== Oryza sativa Os01g0600000, Os01g0600000 protein [Q0JLH6] ==

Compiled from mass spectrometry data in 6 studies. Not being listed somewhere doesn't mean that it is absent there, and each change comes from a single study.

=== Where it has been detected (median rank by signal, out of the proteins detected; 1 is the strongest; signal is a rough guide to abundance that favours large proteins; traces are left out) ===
• seedling  #690 of 4200 (1 study)
• seed  #900 of 6000 (1 study)
• leaf  #1500 of 7700 (4 studies, 1100 to 1900)
• shoot (Oryza sativa with Rhizoctonia solani)  #1200 of 4300 (1 study)
• shoot  #1300 of 4300 (1 study)

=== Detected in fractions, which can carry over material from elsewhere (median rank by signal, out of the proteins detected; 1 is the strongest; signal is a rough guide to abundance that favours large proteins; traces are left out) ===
• shoot, extracellular vesicles  #480 of 3900 (1 study)
• shoot, extracellular vesicles (Oryza sativa with Rhizoctonia solani)  #700 of 3300 (1 study)

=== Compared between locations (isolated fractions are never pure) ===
• seed vs leaf, in Oryza sativa: 2-fold higher (n=3)